Macaca mulatta RAP2A (Ras-related protein Rap-2) [H9FBQ9]

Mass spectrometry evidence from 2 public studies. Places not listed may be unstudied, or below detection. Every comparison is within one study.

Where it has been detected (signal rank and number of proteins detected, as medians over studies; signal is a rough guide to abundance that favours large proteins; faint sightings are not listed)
  supramarginal gyrus; no. 900 of 6200 (1 study)
  hippocampus; no. 980 of 5800 (1 study)
  superior temporal gyrus; no. 1000 of 6000 (1 study)
  frontal pole; no. 1000 of 6000 (1 study)
  dorsolateral prefrontal cortex; no. 450 of 1100 (1 study)
  hypothalamus; no. 1100 of 6100 (1 study)
  entorhinal cortex; no. 630 of 1300 (1 study)
  primary visual cortex; no. 740 of 1200 (1 study)
  lung; no. 3000 of 6200 (1 study)
  fallopian tube; no. 3400 of 6400 (1 study)
  stomach; no. 3500 of 6600 (1 study)
  adrenal gland; no. 3800 of 7100 (1 study)
  spleen; no. 3700 of 6400 (1 study)
  pituitary gland; no. 4000 of 7200 (1 study)
  cecum; no. 4500 of 6500 (1 study)